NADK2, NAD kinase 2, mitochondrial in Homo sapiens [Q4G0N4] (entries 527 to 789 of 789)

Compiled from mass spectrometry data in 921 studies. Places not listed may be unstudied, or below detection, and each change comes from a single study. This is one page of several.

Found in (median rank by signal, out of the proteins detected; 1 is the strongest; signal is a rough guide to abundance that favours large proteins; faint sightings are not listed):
• intestinal epithelial cell monolayers	rank 3500 of 5500 (1 study)
• SD-1 cells	rank 3500 of 5700 (1 study)
• HaCaT cells (Homo sapiens with Human alphaherpesvirus 1)	rank 3600 of 5800 (1 study)
• colorectal cancer organoids	rank 3700 of 6300 (2 studies, 3200 to 4300)
• HCT-15 cells	rank 3500 of 5400 (1 study)
• KM12L4a cells	rank 3600 of 5600 (1 study)
• aortic endothelial cells	rank 3800 of 6100 (2 studies, 2300 to 5200)
• SK-N-BE(2) cells (Homo sapiens with Human alphaherpesvirus 3)	rank 3600 of 5600 (1 study)
• PANC-1 cells	rank 4300 of 7800 (3 studies, 2300 to 4700)
• OE33 cells	rank 3600 of 5500 (1 study)
• fibroblasts (Homo sapiens with Murine respirovirus)	rank 4200 of 7300 (1 study)
• embryoid bodies	rank 4800 of 9500 (1 study)
• A549 cells (Homo sapiens with Influenza B virus)	rank 3600 of 5300 (1 study)
• GP2d cells	rank 3900 of 6200 (1 study)
• WM239A cells	rank 4200 of 7200 (1 study)
• pluripotent stem cells	rank 3700 of 5600 (1 study)
• brain microvascular endothelial cells	rank 3600 of 5300 (3 studies, 3000 to 4000)
• iPSC-derived cardiomyocytes	rank 3900 of 6200 (3 studies, 2100 to 4200)
• NCI-H1568 cells	rank 4200 of 7200 (1 study)
• skin organoid epidermis	rank 4200 of 7100 (1 study)
• IMR-90 cells	rank 4300 of 7500 (1 study)
• HUVEC-CS cells	rank 3900 of 5900 (1 study)
• A549-ACE2 cells (Homo sapiens with Severe acute respiratory syndrome-related coronavirus)	rank 3800 of 5700 (1 study)
• BLM cells	rank 4400 of 7700 (1 study)
• embryonic stem cells	rank 4600 of 8100 (4 studies, 3500 to 5300)
• tumor pericytes	rank 3800 of 5600 (1 study)
• hTERT RPE-1 cells	rank 4500 of 7800 (2 studies, 4000 to 5000)
• SK-MEL-147 cells	rank 4600 of 8000 (1 study)
• liver endothelial cells	rank 4700 of 8400 (1 study)
• EBC-1 cells	rank 4300 of 7100 (1 study)
• bronchial epithelial cells	rank 3800 of 5500 (1 study)
• cardiac endothelial cells	rank 4800 of 8400 (1 study)
• lung endothelial cells	rank 4800 of 8500 (1 study)
• HFFF2 cells	rank 4300 of 6700 (1 study)
• induced pluripotent stem cells	rank 4600 of 7800 (10 studies, middle half 4100 to 4900)
• kidney endothelial cells	rank 4800 of 8500 (1 study)
• blood outgrowth endothelial cells	rank 4800 of 8300 (1 study)
• MelJuSo cells	rank 4400 of 6700 (1 study)
• fibroblasts (Homo sapiens with Human betaherpesvirus 5)	rank 4400 of 6900 (1 study)
• HMy2.C1R cells	rank 4700 of 7700 (1 study)
• OVCAR-8 cells	rank 4400 of 6600 (1 study)
• RCC4 cells	rank 4400 of 6300 (1 study)
• BJ-5ta cells	rank 4400 of 6400 (1 study)
• organotypic epidermis	rank 4600 of 6700 (1 study)
• foreskin fibroblasts	rank 4800 of 7200 (1 study)
• brain endothelial cells	rank 5200 of 8500 (1 study)
• LM2 cells	rank 5000 of 7400 (1 study)
• endothelial colony forming cells	rank 5500 of 8300 (1 study)

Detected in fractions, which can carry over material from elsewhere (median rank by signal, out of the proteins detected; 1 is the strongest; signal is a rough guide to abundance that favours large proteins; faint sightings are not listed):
• liver, low-speed pellet	rank 120 of 3600 (1 study)
• liver, mitochondria	rank 89 of 480 (1 study)
• LNCaP cells, extracellular vesicles	rank 320 of 3800 (1 study)
• K562 cells, mitochondria	rank 320 of 3100 (1 study)
• liver, S9 fraction	rank 210 of 850 (1 study)
• SH-SY5Y cells, mitochondria	rank 430 of 3000 (1 study)
• PC-3 cells, extracellular vesicles	rank 480 of 3600 (1 study)
• blood serum, depleted of abundant proteins	rank 280 of 1200 (1 study)
• Huh7 cells, cytoplasm	rank 660 of 5700 (1 study)
• substantia nigra, synaptosomes	rank 300 of 1100 (1 study)
• liver, RIPA-soluble fraction	rank 430 of 2200 (1 study)
• K562 cells, mitochondria soluble fraction	rank 470 of 2200 (1 study)
• HEK293T cells, mitochondria	rank 580 of 2800 (2 studies, 490 to 680)
• spinal cord, synaptoneurosomes	rank 820 of 5500 (1 study)
• fibroblasts, mitochondria	rank 540 of 2300 (1 study)
• LAPC-4 cells, extracellular vesicles	rank 870 of 5600 (1 study)
• BEL-1 cells, cell surface	rank 560 of 2300 (1 study)
• HEK293 cells, mitochondria	rank 670 of 3100 (6 studies, 390 to 1000)
• angular gyrus, Sarkosyl-soluble fraction	rank 770 of 4000 (1 study)
• HEK293F cells, microsomes	rank 730 of 3500 (1 study)
• MOLM-13 cells, mitochondria	rank 600 of 2100 (1 study)
• cerebral cortex, synaptoneurosomes	rank 990 of 5400 (1 study)
• MDA-MB-231 cells, membranes	rank 900 of 4300 (1 study)
• liver, microsomes	rank 880 of 3800 (1 study)
• white matter, extracellular vesicles	rank 860 of 3500 (1 study)
• angular gyrus, sarkosyl-insoluble fraction	rank 1400 of 7500 (1 study)
• HEK293 cells, soluble fraction	rank 1000 of 4200 (1 study)
• U2OS cells, mitochondrial membranes	rank 990 of 3600 (1 study)
• HEK293F cells, cytoplasm	rank 1300 of 5700 (1 study)
• glioblastoma cells, mitochondria-associated membranes	rank 1700 of 7500 (1 study)
• PC-3 cells, membranes	rank 1400 of 4600 (1 study)
• engineered vascular tissue, ECM-enriched extract (guanidine)	rank 1900 of 7800 (1 study)
• K562 cells, NP-40-soluble fraction	rank 1600 of 5400 (1 study)

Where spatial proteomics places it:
• mitochondrion	U2OS cells, NCI-H1975 cells, Flp-In 293 cells, MRC-5 cells, HFFF2 cells, fibroblasts, liver, HEK293 cells, SGBS adipocytes, THP-1 cells, iNeurons, iPSC-CMs, CFBE41o- cells, A549 cells

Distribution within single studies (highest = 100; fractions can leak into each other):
• biliary tract cancer cell lines 100, esophagus cancer cell lines 62, liver cancer cell lines 58, soft tissue cancer cell lines 52, down to autonomic ganglia cancer cell lines 26
• HCC1419 cells 100, BT-20 cells 86, MDA-MB-157 cells 80, T47D cells 68, down to SUM149PT cells 47
• HCC2157 cells 100, SUM185PE cells 70, MDA-MB-453 cells 54, HCC1937 cells 52, down to BT-549 cells 45
• hepatocytes 100, Kupffer cells 5, hepatic stellate cells 2, liver sinusoidal endothelial cells 1
• HT-29 cells 100, induced pluripotent stem cells 46, RKO cells 45
• BEL-1 cells cell surface 100, RS4;11 cells cell surface 16, REH cells cell surface 9, TOM-1 cells cell surface 8
• HL-60 cells 100, PLB-985 cells 77, OCI-AML3 cells 67, ME-1 cells 57, down to HEL92.1.7 cells 18
• RPMI-7951 cells 100, SK-MEL-1 cells 98, SK-MEL-3 cells 87, A375 cells 80, down to G-361 cells 47
• LC4-1 cells 100, Kasumi-9 cells 98, TMD5 cells 86, 697 cells 78, down to KARPAS-45 cells 28
• KYSE-270 cells 100, SU.86.86 cells 51, COR-L24 cells 25, TT cells 19
• Hep3B cells 100, Huh7 cells 54, SNU-182 cells 35, HuH-6 cells 33, down to HLF cells 4
• NCI-H1975 cells 100, K562 cells 52, A431 cells 48, Jurkat cells 46, down to SK-MEL-2 cells 16
• HPAC cells 100, AsPC-1 cells 47, MIA PaCa-2 cells 39, SW1990 cells 32, down to Panc 10.05 cells 18
• LNCaP cells 100, HepG2 cells 42, K562 cells 11, A549 cells 11, down to GAMG cells 5
• Hep3B cells 100, Huh7 cells 54, SNU-182 cells 35, Huh-6 cells 33, down to HLF cells 4
• GIN28 cells 100, GIN8 cells 81, GIN31 cells 65, astrocytes 31
• OVSAHO cells 100, KURAMOCHI cells 98, JHOC-5 cells 45, A2780 cells 44, down to ES-2 cells 21
• fractions of neural stem cells: cytosol 100, whole 90, nucleus 33
• NOMO-1 cells 100, MOLM-16 cells 67, K562 cells 44
• fractions of HEK293T cells: whole 100, SEC61b-positive ER membrane vesicles 90, microsomes 33
• fractions of MDA-MB-231 cells: motile vesicles 100, blebbisomes 44, small extracellular vesicles 22, large extracellular vesicles 18

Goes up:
• human 1BR3-hTERT immortalized fibroblasts; 6 Gy irradiation (48 h) vs untreated, in PBRM1 knockout cells: 1.5× (n=2)
• human ASC/TERT1 adipose-derived mesenchymal stem cells carrying an empty vector; osteogenic induction for 14 days vs growth medium (day 0), mock control cells: 1.5× (n=3)
• human cerebral organoids derived from stem cells; day 25 vs day 0 of differentiation: 1.4× (n=4)
• human cerebral organoids derived from stem cells; day 43 vs day 0 of differentiation: 1.4× (n=4)
• human cerebral organoids derived from stem cells; day 70 vs day 0 of differentiation: 1.8× (n=4)
• human cerebral organoids derived from stem cells; day 120 vs day 0 of differentiation: 2.1× (n=4)
• 10-week cortical organoids differentiated from human induced pluripotent stem cells vs human induced pluripotent stem cells (UCLiOO017-A-1 line); cortical organoids (IDMA medium) vs undifferentiated iPSCs: 20× (n=3)
• 10-week cortical organoids differentiated from human induced pluripotent stem cells vs human induced pluripotent stem cells (UCLiOO017-A-1 line); cortical organoids (BrainPhys medium) vs undifferentiated iPSCs: 16× (n=3)
• cultured human cancer cells carrying mutant p53 R273H; p53 and p62 double knockdown vs control shRNA: 1.7× (n=2)
• cultured human cells; covalent PIN1 inhibitor CL41 vs DMSO: 1.3× (n=2)
• cultured human cells (FamC set); Torin vs DMSO: 1.5× (n=4)
• cultured human cells (FamB set); Torin vs DMSO: 1.6× (n=4)
• normal human dermal fibroblasts cultured in vitro; conversion into adipocyte-like cells vs non-converted fibroblasts: 11× (n=6)
• human neural stem cells differentiated in culture for 14 days vs human neural stem cells in culture; 14 days of differentiation (PBS) vs undifferentiated: 2× (n=3)
• human neocortex-derived neuroepithelial stem cell cultures; 30 days of differentiation vs undifferentiated stem cells: 38× (n=3)
• human neocortex-derived neuroepithelial stem cell cultures; 60 days of differentiation vs undifferentiated stem cells: 54× (n=3)
• human neocortex-derived neuroepithelial stem cell cultures; 90 days of differentiation vs undifferentiated stem cells: 54× (n=3)
• human neocortex-derived neuroepithelial stem cell cultures; 120 days of differentiation vs undifferentiated stem cells: 8.5× (n=2)
• adipocytes differentiated in culture from stromal vascular fraction cells of human subcutaneous adipose tissue; rosiglitazone vs solvent control: 1.7× (n=7)
• embryoid bodies differentiated from human hi12 iPSCs vs human hi12 induced pluripotent stem cells; embryoid bodies vs iPSCs: 1.5× (n=3)
• human EW-7 Ewing sarcoma cells with doxycycline-inducible EWSR1-FLI1 shRNA; doxycycline-induced EWSR1-FLI1 knockdown vs untreated: 2× (n=3)
• laser-microdissected epithelial cells from human fallopian tube lesions and high-grade serous carcinoma; invasive carcinoma vs FOXJ1-negative epithelium: 1.9× (n=6)
• human GSC456 glioblastoma stem cells; YRDC knockdown vs control knockdown, both in high threonine medium: 1.4× (n=4)
• hepatic progenitor cells (day 9 of differentiation) derived from human embryonic stem cells; HNF4A DNA-binding domain deletion vs wild type, at day 9: 1.7× (n=4)
• human HMC3 microglial cells; narciclasine (24 h) vs DMSO: 1.8× (n=3)
• human HMC3 microglial cells; Torin2 (24 h) vs DMSO: 1.8× (n=3)
• human imBMEP-A immortalized bone marrow erythroid progenitor cells; day 7 vs day 0 of differentiation: 2.1× (n=8)
• NP-40-insoluble fraction of human IMR90 lung fibroblasts; replicative senescent vs proliferative: 1.7× (n=4)
• NP-40-insoluble fraction of human IMR90 lung fibroblasts; replicative senescent vs proliferative, both ATP-supplemented: 1.9× (n=4)
• proliferative early-passage human IMR90 lung fibroblasts; Inflachromene (5 days) vs untreated: 1.6× (n=3)
• proliferative early-passage human IMR90 lung fibroblasts; serum starvation (0.01% FBS, 1 day) vs complete medium: 1.6× (n=3)
• induced hepatocytes differentiated from human iPSCs in culture vs human induced pluripotent stem cells; induced hepatocytes vs iPSCs, both control: 1.9× (n=5)
• human hiPSC-derived Ngn2-induced neurons vs human hiPSCs; Ngn2-induced neurons (18 days) vs hiPSCs: 3.2× (n=2)
• H9 human embryonic stem cells differentiating into induced neurons by NGN2 induction; day 2 vs day 0 of neuronal differentiation: 1.6× (n=2)
• H9 human embryonic stem cells differentiating into induced neurons by NGN2 induction; day 4 vs day 0 of neuronal differentiation: 3× (n=2)
• H9 human embryonic stem cells differentiating into induced neurons by NGN2 induction; day 6 vs day 0 of neuronal differentiation: 3.2× (n=2)
• H9 human embryonic stem cells differentiating into induced neurons by NGN2 induction; day 8 vs day 0 of neuronal differentiation: 3.9× (n=2); this study has 6 more such comparisons
• human iPSC-derived NGN2-induced glial-free excitatory neurons (igNeurons) differentiated from iPSCs; 9 days of differentiation vs undifferentiated iPSCs: 3.1× (n=3)
• human iPSC-derived NGN2-induced glial-free excitatory neurons (igNeurons) differentiated from iPSCs; day 15 vs day 9 of differentiation: 1.6× (n=3)
• human iPSC-derived NGN2-induced glial-free excitatory neurons (igNeurons) differentiated from iPSCs; day 40 neurons vs undifferentiated iPSCs: 5.9× (n=3)
• human iPSC-derived cells carrying doxycycline-inducible NGN2, cultured feeder-free; day 7 of neuronal induction vs undifferentiated iPSCs: 2.2× (n=3)
• human iPSC-derived cells carrying doxycycline-inducible NGN2, cultured feeder-free; day 14 of neuronal induction vs undifferentiated iPSCs: 3.5× (n=3)
• human iPSC-derived cardiomyocytes; day 60 vs day 5 of maturation, wild type: 5.1× (n=3)
• human iPSC-derived endothelial cells vs human induced pluripotent stem cells; iPSC-derived endothelial cells (day 21) vs undifferentiated iPSCs: 1.9× (n=3)
• human induced pluripotent stem cells differentiated into keratinocytes in culture; day 17 of differentiation vs day 0: 1.7× (n=5)
• human KOLF2.1J iPSCs differentiated into neurons in culture; day 3 of neuronal differentiation vs undifferentiated iPSCs: 1.8× (n=5)
• human KOLF2.1J iPSCs differentiated into neurons in culture; day 7 of neuronal differentiation vs undifferentiated iPSCs: 2× (n=5)
• human KOLF2.1J iPSCs differentiated into neurons in culture; day 10 of neuronal differentiation vs undifferentiated iPSCs: 2.4× (n=5)
• human KOLF2.1J iPSCs differentiated into neurons in culture; day 14 of neuronal differentiation vs undifferentiated iPSCs: 2.4× (n=5); this study has 2 more such comparisons
• human Ff-I01 iPSCs differentiated into hepatocyte-like cells in 2D culture; day 13 of differentiation vs day 0 iPSCs: 1.8× (n=3)
• human Ff-I01 iPSCs differentiated into hepatocyte-like cells in 2D culture; day 17 of differentiation vs day 0 iPSCs: 10× (n=2)
• human Ff-I01 iPSCs differentiated into hepatocyte-like cells in 2D culture; day 21 of differentiation vs day 0 iPSCs: 12× (n=3)
• human jejunal enteroids derived from adult stem cells; apical-out suspension culture vs Matrigel culture, both in differentiation medium for 6 days: 1.9× (n=4)
• human K562 chronic myeloid leukemia cells and their imatinib-resistant derivative ImR; imatinib-resistant ImR vs parental K562, both drug-free: 1.5× (n=4)
• immortalized human KM155C25 skeletal muscle satellite cells; differentiation day 1 (24 h) vs proliferating myoblasts (day -1): 1.4× (n=3)
• immortalized human KM155C25 skeletal muscle satellite cells; differentiation day 2 (48 h) vs proliferating myoblasts (day -1): 1.4× (n=3)
• immortalized human KM155C25 skeletal muscle satellite cells; differentiation day 3 (72 h) vs proliferating myoblasts (day -1): 1.5× (n=3)
• immortalized human KM155C25 skeletal muscle satellite cells; differentiation day 4 (96 h) vs proliferating myoblasts (day -1): 1.5× (n=3)
• fresh-frozen tumour tissue from patients with liver or bile duct cancers; hepatocellular carcinoma vs intrahepatic cholangiocarcinoma on normal liver: 2.2× (n=6)
• human LNCaP prostate cancer cells grown in 2D culture; apalutamide-resistant vs parental: 2.1× (n=3)
• human LNCaP prostate cancer cells vs human RWPE-1 benign prostate epithelial cells; LNCaP prostate cancer cells vs benign RWPE-1 cells, both in MEM: 6.5× (n=3)
• human LNCaP cells; compound T (48 h) vs DMSO: 1.6× (n=3)
• human MCF-7 breast cancer cells FACS-sorted from 3D spheroids; co-culture with neural progenitor cells vs spheroids alone: 1.4× (n=4)
• human MCF7 breast cancer cells; long-term estrogen-deprived (LTED) cells in their own estrogen-free medium vs parental cells in normal medium: 1.5× (n=3)
• human MCF7 breast cancer cells; long-term estrogen deprivation vs parental regular medium: 1.6× (n=3)
• human MHH-ES-1 Ewing sarcoma cells with doxycycline-inducible EWSR1-FLI1 shRNA; doxycycline-induced EWSR1-FLI1 knockdown vs untreated: 1.7× (n=3)
• human MM.1S multiple myeloma cells; E14 (1 µM, 18 h) vs DMSO: 1.7× (n=4)
• primary human myotubes differentiated in culture from skeletal muscle myoblasts in serum-free medium; day 10 vs day 1 of differentiation, without IGF1: 1.8× (n=4)
• human NB1 neuroblastoma cells; ALKAL2 with lorlatinib vs ALKAL2 alone, 24 h: 1.4× (n=2)
• hSYN1::dTomato-positive cells FACS-sorted from telencephalic organoids grown from human H9 dual reporter stem cells; day 120 vs day 40 in hSYN1::dTomato+ neurons: 1.5× (n=3)
• human OE33 oesophageal adenocarcinoma cells; radioresistant OE33R vs parental radiosensitive OE33P: 1.6× (n=4)
• pancreatic cells differentiated in vitro from human embryonic stem cell line HUES8; day 59 duct-like organoids vs day 13 pancreatic progenitors: 1.4× (n=3)
• human PaTu-8902 pancreatic cancer cells; 500 nM brequinar (7 days) vs DMSO: 1.4× (n=3)
• human PaTu-8902 pancreatic cancer cells; 5 uM brequinar (7 days) vs DMSO: 1.9× (n=3)
• human PaTu-8988T pancreatic cancer cells; 5 uM brequinar (24 h) vs DMSO: 1.5× (n=3)
• laser-microdissected cells from formalin-fixed prostate tissue of a patient with signet ring cell carcinoma; signet ring carcinoma cells vs non-cancerous epithelial cells: 3.9× (n=3)
• human ReNcell neural stem cells differentiated into neurons; day 3 vs day 0 of neuronal induction, 2D culture: 1.4× (n=2)
• human ReNcell neural stem cells differentiated into neurons; day 8 vs day 0 of neuronal induction, 2D culture: 2× (n=2)
• human ReNcell neural stem cells differentiated into neurons; day 18 vs day 0 of neuronal induction, 2D culture: 2.2× (n=2)
• human ReNcell neural stem cells differentiated into neurons; day 3 vs day 0 of neuronal induction, 3D culture: 1.7× (n=2); this study has 2 more such comparisons
• in vitro differentiated human SGBS adipocytes; 10 µM TBBPA vs DMSO (8 days): 1.5× (n=4)
• in vitro differentiated human SGBS adipocytes; 10 µM TCBPA vs DMSO (8 days): 1.5× (n=4)
• human SH-SY5Y neuroblastoma cells; retinoic acid (7 days) vs vehicle: quantified only in RA 7 d (n=3)
• human SH-SY5Y neuroblastoma cells; differentiated vs undifferentiated, wild type: 2× (n=3)
• human SH-SY5Y neuroblastoma cells; retinoic acid in 10% FBS for 6 days vs undifferentiated: 1.7× (n=3)
• human SH-SY5Y neuroblastoma cells; retinoic acid in 3% FBS for 6 days vs undifferentiated: 1.6× (n=3)
• human SH-SY5Y neuroblastoma cells; retinoic acid then retinoic acid plus TPA in 3% FBS for 6 days vs undifferentiated: 1.5× (n=3)
• human SH-SY5Y neuroblastoma cells; differentiation for 10 days vs undifferentiated, wild type: 1.9× (n=3)
• human SU-DHL-6 diffuse large B cell lymphoma cells; EZH2 inhibitor vs DMSO: 1.5× (n=4)
• human SU-DHL-6 diffuse large B cell lymphoma cells; DOT1L inhibitor plus EZH2 inhibitor vs DMSO: 1.6× (n=4)
• laser-microdissected grey matter of temporal cortex from human post-mortem brain; semantic dementia vs non-demented controls: 2.4× (n=22)
• post-mortem middle temporal lobe grey matter from human donors; early-onset Alzheimer's disease vs age-matched cognitively unimpaired younger controls: 2.2× (n=11)
• PMA-differentiated human THP-1 macrophages; MVA infection (4 h) vs mock-infected (4 h): 1.3× (n=2)
• PMA-differentiated human THP-1 macrophages; MVA infection (12 h) vs mock-infected (12 h): 1.7× (n=2)
• PMA-differentiated human THP-1 macrophages; MVA infection with cytosine arabinoside (12 h) vs mock-infected (12 h): 1.7× (n=2)
• human naive pluripotent stem cells differentiated in 2D culture toward trophectoderm; 2% DMSO vs N2B27 medium without DMSO: 2.1×
• human U937 promonocytic cells; DON vs untreated: 1.4× (n=3)
• human U937 promonocytic cells; DON plus prostratin vs untreated: 1.4× (n=3)

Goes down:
• human A1847 ovarian cancer cells; dBET6-resistant vs parental: 2.1× (n=4)
• human A1847 ovarian cancer cells; thalidomide-degrader-resistant vs parental: quantified only in parental (n=4)
• human acute myeloid leukaemia cells; TGS1 knockdown vs control shRNA: 1.5× (n=3)
• primary B cells isolated from human peripheral blood and cultured; EBV infection (2 days) vs uninfected: 1.3× (n=3)
• primary B cells isolated from human peripheral blood and cultured; EBV infection (4 days) vs uninfected: 1.6× (n=3)
• primary B cells isolated from human peripheral blood and cultured; EBV infection (7 days) vs uninfected: 1.8× (n=3)
• primary B cells isolated from human peripheral blood and cultured; EBV infection (14 days) vs uninfected: 2.1× (n=3)
• primary B cells isolated from human peripheral blood and cultured; EBV infection (28 days) vs uninfected: 2.1× (n=3)
• primary normal human bronchial epithelial cells (NHBE) grown in culture; SARS-CoV infection vs mock, both vehicle-treated: 1.7× (n=6)
• colorectal carcinoma tissue vs colorectal adenoma tissue; colorectal cancer vs adenoma: 1.5× (n=30)
• human H9 embryonic stem cells grown on Matrigel after passage on mouse feeder fibroblasts; DAP5 shRNA knockdown vs non-targeting shRNA: 1.8× (n=4)
• microdissected parenchymal regions of pancreas from pancreatic ductal adenocarcinoma patients; neoplastic parenchyma vs histologically healthy acinar parenchyma: 3.9× (n=9)
• human HT-29 colorectal adenocarcinoma cells; 50 µM mitragynine (24 h) vs DMSO vehicle: quantified only in vehicle control (n=5)
• human induced pluripotent stem cells 201B7 vs human dermal fibroblasts HDF1388 in culture; iPSC 201B7 vs parental dermal fibroblasts: 2.5× (n=3)
• human Ff-I01 iPSCs differentiated into hepatocyte-like cells in 2D culture; day 4 of differentiation vs day 0 iPSCs: 1.6× (n=2)
• lysosomes isolated by Lyso-IP from human K562 CRISPRi cells (total lysosomal extract); MYLIP knockdown vs non-targeting control: 1.4× (n=3)
• lysosomes isolated by Lyso-IP from human K562 CRISPRi cells (total lysosomal extract); ATP6V1E1 knockdown vs non-targeting control: 1.3× (n=3)
• liver tissue from patients with hepatocellular carcinoma; hepatocellular carcinoma tumor vs adjacent non-tumor tissue: 3× (n=124)
• fresh-frozen tumour tissue from patients with liver or bile duct cancers; intrahepatic cholangiocarcinoma on cirrhotic liver vs on normal liver: 2.3× (n=8)
• liver tissue of hepatocellular carcinoma patients; hepatocellular carcinoma tumor vs matched adjacent non-tumor tissue: 3.1× (n=8)
• formalin-fixed paraffin-embedded liver tissue from patients with hepatocellular carcinoma; lymphocyte-rich hepatocellular carcinoma vs adjacent normal tissue: 1.7× (n=13)
• RIPA-soluble protein fraction of human liver tissue; severe alcohol-related hepatitis vs healthy liver: 2.9× (n=11)
• RIPA-soluble protein fraction of human liver tissue; alcohol-related cirrhosis vs healthy liver: 1.9× (n=11)
• RIPA-soluble protein fraction of human liver tissue; severe alcohol-related hepatitis vs alcohol-related cirrhosis: 1.5× (n=12)
• RIPA-insoluble protein fraction of human liver tissue; severe alcohol-related hepatitis vs healthy liver: 2.4× (n=11)
• human MCF-7 breast cancer cells; FGF2 (24 h) vs control: 1.6× (n=3)
• human MDA-MB-231 triple-negative breast cancer cells; TR-57 (150 nM, 48 h) vs DMSO vehicle: 2.5× (n=11)
• human MDA-MB-231 breast cancer cells vs human MCF-10A breast epithelial cells; MDA-MB-231 triple-negative breast cancer cells vs non-tumorigenic MCF-10A cells: 1.9× (n=9)
• formalin-fixed paraffin-embedded pancreas tissue from people; acinar cell carcinoma vs normal: 1.6× (n=9)
• formalin-fixed paraffin-embedded pancreas tissue from people; pancreatoblastoma vs normal: 1.8× (n=9)
• formalin-fixed paraffin-embedded pancreas tissue from people; pancreatic ductal adenocarcinoma vs normal: 3.8× (n=9)
• human RD embryonal rhabdomyosarcoma cells; STAU1 knockdown vs control: 2× (n=3)
• human induced pluripotent stem cell-derived retinal pigment epithelium monolayers; 48 h after enzymatic dissociation vs undissociated monolayer: 1.4× (n=3)
• human RPE1 cells arrested in G1 with palbociclib; palbociclib alone (enlarged) vs palbociclib plus Torin1 for 6 days: 1.4× (n=3)
• culture supernatant of human THP-1 cells; TNF plus cycloheximide (24 h) vs before treatment: 2.4× (n=4)

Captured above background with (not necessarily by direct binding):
• streptavidin pull-downs of biotin-labelled proteins from human HEK293 cells expressing mitochondrial matrix-targeted APEX2; MTS-APEX2 labelling pull-down vs negative control: 70× (n=3)

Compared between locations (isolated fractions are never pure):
• extracellular vesicles isolated by density gradient from postmortem brain tissue of individuals with Alzheimer's disease; density fraction 4 (endo-lysosomal-enriched EVs) vs fraction 1 (plasma membrane-enriched EVs): 1.8× lower (n=8)
• extracellular vesicles isolated by density gradient from postmortem brain tissue of individuals with Alzheimer's disease; density fraction 7 (mitochondria-enriched EVs) vs fraction 4 (endo-lysosomal-enriched EVs): 2.2× higher (n=8)
• Homo sapiens CD4+ T cells; membrane/organelle fraction vs cytosol, resting cells: 3.8× higher (n=3)
• Homo sapiens HEK293F cells; nuclear fraction vs cytoplasmic fraction: quantified only in cytoplasm input (n=4)
• human HEK293T cells expressing cleavable epitope-tagged REEP5; microsomes vs cell lysate: 2.5× lower (n=3)
• human HEK293T cells expressing cleavable epitope-tagged SEC61b; microsomes vs cell lysate: 2.9× lower (n=3)
• Homo sapiens; hepatic stellate cells vs hepatocytes: 50× lower (n=3)
• Homo sapiens; HepG2 cells vs PH5CH hepatocytes: 1.9× higher (n=3)
• Homo sapiens; HLE cells vs PH5CH hepatocytes: 2.1× lower (n=3)
• Homo sapiens; HT-29 cells vs iPSCs: 2.1× higher (n=3)
• Homo sapiens; Huh-7 Lunet hepatoma cells vs HEK293 cells: 4.3× higher (n=4)
• Homo sapiens; hiPS cells vs HEK293 cells, both carrying inducible KRAB-dCas9: 19× lower (n=3)
• Homo sapiens; KURAMOCHI vs NIHOVCAR3 cells: 4.2× higher (n=6)
• Homo sapiens; KURAMOCHI vs CAOV3 cells: 2.2× higher (n=6)
• sorted cells of the IDH1-mutant astrocytoma-derived line LGG275 after growth factor withdrawal; CD44-negative GLAST-negative oligodendrocyte-like cells vs CD44-positive GLAST-positive astrocyte-like cells: 1.8× lower (n=3)
• Homo sapiens; liver sinusoidal endothelial cells vs hepatocytes: 220× lower (n=3)
• extracellular vesicles from human MDA-MB-231 breast cancer cells; MoVes vs small EVs: 4.8× higher (n=3)
• human neural stem cells; nucleus vs whole cell input: 2.8× lower (n=4)
• human neural stem cells; nucleus vs cytosol: 3.1× lower (n=4)
• Homo sapiens; ductal organoids vs exocrine tissue: 3× lower (n=2)
• Homo sapiens; islets vs exocrine tissue, non-pregnant: 3.2× lower (n=6)
• Homo sapiens; skull vs pelvis: 1.6× higher (n=15)

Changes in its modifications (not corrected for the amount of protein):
• S188 phosphorylation (Q4G0N4): human HepG2 cells; 10% serum (10 min) vs untreated: 1.8× higher (n=4)
• S367 phosphorylation (Q4G0N4): human BT-474 cells; 10% serum (10 min) vs untreated: 2.6× higher (n=4)
• S367 phosphorylation (Q4G0N4): human RPE-1 retinal pigment epithelial cells; DYRK1A(WT)-SFB overexpression vs parental: 1.8× higher (n=4)
• S367 phosphorylation (Q4G0N4): human RPE-1 retinal pigment epithelial cells; kinase-dead DYRK1A(K188R)-SFB vs wild-type DYRK1A-SFB overexpression: 1.5× lower (n=4)